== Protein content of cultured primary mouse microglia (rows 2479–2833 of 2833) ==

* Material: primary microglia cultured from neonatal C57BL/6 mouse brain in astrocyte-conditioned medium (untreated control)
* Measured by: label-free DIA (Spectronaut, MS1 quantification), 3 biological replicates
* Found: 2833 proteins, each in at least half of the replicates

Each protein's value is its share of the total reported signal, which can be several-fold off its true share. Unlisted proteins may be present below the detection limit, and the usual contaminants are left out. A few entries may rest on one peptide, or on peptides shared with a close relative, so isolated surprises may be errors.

gene name,share (ppm),found in
Myo1c,25,3/3
Mrpl39,25,2/3
Rdh13,25,3/3
Emp3,25,3/3
Fam98b,25,3/3
Isoc1,25,3/3
Mff,25,3/3
Abcb1b/Abcb1a,25,2/3
Hspa1b/Hspa1a,25,3/3
Amfr,25,3/3
Plcd1,25,2/3
Uqcc1,25,2/3
D17h6s53e,24,3/3
Tmem38b,24,3/3
Rab3gap1,24,3/3
Uba6,24,3/3
Mrps23,24,3/3
Tbc1d5,24,3/3
Camk2b/Camk2g,24,2/3
Pcyt1a,24,3/3
Srp14,24,3/3
Hebp1,24,3/3
Pbdc1,24,3/3
Pter,24,3/3
Ube2z,24,3/3
Mfsd12,24,3/3
Ankrd44,24,2/3
Macrod1,24,3/3
Impact,23,3/3
Lmf2,23,3/3
Srxn1,23,3/3
Manf,23,2/3
Phpt1,23,3/3
Tacc1,23,3/3
Ndrg3,23,3/3
Yipf6,23,3/3
Rhbdd1,23,2/3
Nsdhl,23,3/3
Emd,23,3/3
Dact2,23,2/3
Mrps7,23,3/3
Slc25a40,23,3/3
Pde12,23,3/3
Cd63,23,2/3
Sympk,23,3/3
Tbk1,23,3/3
Atpaf1,22,3/3
Mindy1,22,3/3
Lbp,22,3/3
Slc16a3,22,3/3
Lonp2,22,3/3
Letmd1,22,3/3
Fig4,22,3/3
Ctps1,22,2/3
Mrpl48,22,2/3
Adcy7,22,3/3
Cul4b,22,3/3
Hras,22,2/3
Aqp4,22,3/3
Alg10b,22,3/3
Ormdl1,22,2/3
Gmpr,22,3/3
Mertk,22,3/3
Wdfy4,22,3/3
Mms19,21,3/3
Mrps18b,21,3/3
Abhd15,21,3/3
Jak1,21,3/3
Exoc7,21,3/3
Fes,21,2/3
Cd300a,21,3/3
Clip1,21,3/3
Mapre2,21,2/3
Pygl,21,3/3
Cd109,21,3/3
Parp9,21,2/3
Akap8,21,3/3
Q8VE95,20,3/3
Nucks1,20,2/3
Psme3,20,2/3
Myo18a,20,3/3
Cd40,20,3/3
Mgll,20,3/3
Gphn,20,2/3
Rel,20,3/3
Sash3,20,3/3
Rab27a,20,3/3
Antkmt,20,3/3
Pigs,20,3/3
Smc1a,20,3/3
Cerk,20,3/3
Lnpk,20,3/3
Naa25,20,3/3
Armc8,20,3/3
Kcnab2,19,3/3
Mcm5,19,3/3
Sco1,19,3/3
Mrps33,19,2/3
Txnrd2,19,2/3
Ptpra,19,3/3
Kif2a,19,3/3
Ciao2b,19,3/3
Tor1aip2,19,3/3
Kiz,19,3/3
Rhot2,19,3/3
Tiprl,19,3/3
Niban1,19,3/3
Stard5,19,3/3
Tradd,19,2/3
Sumf1,19,3/3
Sun2,19,3/3
Carhsp1,19,3/3
Nup133,19,3/3
Cdv3,19,2/3
Yes1,19,2/3
Dlg1,19,3/3
Rad50,19,2/3
Rabggta,19,3/3
Lrrfip1,19,3/3
Slc49a4,19,2/3
Dnajc7,18,3/3
Csnk2a2,18,3/3
Rps23,18,3/3
Stk11ip,18,3/3
Chmp2b,18,3/3
Wdr11,18,3/3
Alcam,18,3/3
Hnrnph2,18,3/3
Cd2ap,18,2/3
Ndrg1,18,2/3
Usp15,18,2/3
Csnk2b,18,3/3
Ovca2,18,2/3
Nap1l1,18,2/3
Tmcc3,17,2/3
Decr2,17,2/3
Cdk18,17,2/3
Ap5b1,17,3/3
Adap2,17,3/3
Ppp4r1,17,3/3
Tprkb,17,3/3
Nudcd2,17,3/3
Map1b,17,2/3
Exosc6,17,3/3
Mrps27,17,3/3
Rps6ka1,17,2/3
Nudt16,17,2/3
Inppl1,17,3/3
Tmem63a,17,2/3
Serpine1,17,2/3
Ppp1r12c,17,3/3
Mcm6,16,2/3
Fgd2,16,3/3
Adam9,16,3/3
Fn1,16,3/3
Dipk2a,16,2/3
Zw10,16,2/3
Ppp6r1,16,2/3
Pex16,16,3/3
Acaca,16,3/3
Arrb1,16,3/3
Os9,16,3/3
Epb41l1,16,3/3
Tmed1,16,3/3
Fxr2,16,2/3
Isca2,16,2/3
Arhgef6,16,3/3
Man1b1,16,2/3
Drg1,16,2/3
Dmac2l,16,3/3
Spp1,16,3/3
Plp2,15,2/3
Wfs1,15,3/3
Grn,15,3/3
Dnajb1,15,2/3
Prkra,15,2/3
Cpsf3,15,2/3
Ado,15,2/3
Anapc4,15,3/3
Nucb2,15,2/3
Nop2,15,2/3
Carm1,15,3/3
App,15,3/3
Prrc2c,15,3/3
Ano6,15,3/3
Ndufb1,14,3/3
Psen1,14,2/3
Cog4,14,3/3
Sipa1,14,2/3
Plscr1,14,2/3
Rasa3,14,2/3
Rbx1,14,2/3
Lsp1,14,3/3
Ap5z1,14,3/3
Colec12,14,3/3
Ptpre,14,2/3
Map7d1,14,2/3
B4galnt1,14,3/3
Clptm1l,14,2/3
Mrpl21,14,2/3
Armcx3,14,3/3
Phyhipl,14,2/3
Hectd1,14,2/3
Vipas39,13,3/3
Bzw2,13,3/3
Babam2,13,3/3
Gna12,13,2/3
Abcd4,13,3/3
Ccdc88a,13,2/3
Parvg,13,3/3
Edf1,13,2/3
Polr2e,13,3/3
Dnajc10,13,2/3
Dennd6a,13,3/3
Agfg2,13,2/3
Kiaa1671,13,3/3
Scrib,13,3/3
Hgs,13,2/3
Sfn,13,2/3
Frmd8,13,3/3
Ssr3,13,2/3
Cert1,13,2/3
Metap1,13,3/3
Ndufaf7,13,2/3
Ppp1r21,13,3/3
Arvcf,12,3/3
Plekhb2,12,2/3
Mtmr6,12,2/3
Dusp23,12,2/3
Mcm7,12,3/3
Rock1,12,3/3
Efr3a,12,2/3
Ric8a,12,2/3
Sntb2,12,2/3
Dctn5,12,2/3
Fhl3,12,2/3
Ints7,12,3/3
Gatd1,12,2/3
Pnpla8,11,2/3
Fuca1,11,3/3
Cd99,11,3/3
Mia2,11,2/3
Tmem41b,11,2/3
Fbxl20,11,2/3
Ehbp1l1,11,3/3
Cnbp,11,2/3
Cyth4,11,2/3
Glipr1,10,2/3
Gbp3,10,2/3
Cp,10,2/3
Lypla2,10,3/3
Cst3,10,3/3
Cdc5l,10,3/3
Cnnm3,10,2/3
Rnf14,9.9,2/3
Pex5,9.9,3/3
Kif3a,9.9,3/3
Senp3,9.8,2/3
Zc3h18,9.8,3/3
Fam89a,9.8,3/3
Vnn1,9.8,2/3
Kif3b,9.5,2/3
U2af1,9.5,2/3
Dhx58,9.3,2/3
Ccny,9.3,3/3
Smarca4,9.3,2/3
Prp4k,9.3,2/3
Crkl,9.1,2/3
Pex3,9.1,2/3
Oasl2,9,2/3
Crym,8.8,2/3
Pithd1,8.8,2/3
Gstm2,8.7,2/3
Tes,8.7,3/3
Pdp1,8.6,3/3
Igf2r,8.4,3/3
Ptdss1,8.3,3/3
Gk,8.1,3/3
Itpa,8.1,3/3
Slc12a7,8.1,2/3
Wnk1,8,2/3
Ccl5,7.9,2/3
Tspan15,7.8,2/3
Fmo5,7.8,3/3
Hdgfl2,7.6,2/3
Ppm1b,7.6,3/3
Ptrh2,7.6,3/3
Acp5,7.4,2/3
Bnip3l,7.3,3/3
Il4i1,7.3,3/3
F11r,7.3,2/3
Sms,7.2,2/3
Ckm,7.1,2/3
Slc25a21,7.1,2/3
Polr2h,7,3/3
Fkbp9,7,2/3
Htatsf1,6.8,2/3
Pgm3,6.8,3/3
Trim47,6.8,2/3
Kcnj10,6.7,2/3
Dera,6.6,3/3
Dnmt1,6.3,2/3
Akap12,6.2,3/3
Thoc6,6,2/3
Zdhhc20,5.9,3/3
Slc39a11,5.7,2/3
Hps5,5.7,3/3
Ddrgk1,5.6,3/3
Ears2,5.6,2/3
Nek9,5.6,2/3
Cadm1,5.6,2/3
Itga9,5.3,2/3
Ptma,5.3,2/3
Abcb10,5.1,2/3
Ppic,5.1,2/3
Ppil1,5.1,2/3
Nemf,5.1,2/3
Yipf5,5,2/3
Nudt19,4.9,3/3
Igsf6,4.9,3/3
Fut8,4.6,3/3
Gcc2,4.6,2/3
Cfl2,4.6,2/3
Lpl,4.5,2/3
Strip1,4.5,2/3
Mrpl14,4.4,2/3
Atg4c,4.3,3/3
Psmg1,4.1,2/3
Lamtor5,3.9,2/3
Cdk2,3.9,2/3
Chuk,3.5,2/3
Ppcs,3.3,2/3
Rnf170,3.3,2/3
Dynlt1,3.3,2/3
Necap1,3.2,2/3
Supt6h,2.9,3/3
Arhgef9/Spata13/Arhgef4,2.9,2/3
Tmem176b,2.8,2/3
Itgb3,2.7,2/3
Gripap1,2.7,2/3
Slc2a3,2.7,2/3
Dhrs13,2.5,3/3
Sphk2,2.3,2/3
B3galnt1,1.9,2/3
Shtn1,1.9,2/3
Tnpo3,1.8,2/3
Piezo1,1.8,2/3
Limd1,1.6,2/3
Pdzd8,1.5,2/3
Nfkb1,1.4,2/3
Sltm,1.4,2/3
Rgs10,0.68,2/3
Dnah12,0.39,2/3
Hs1bp3,0.31,2/3
Lima1,0.24,2/3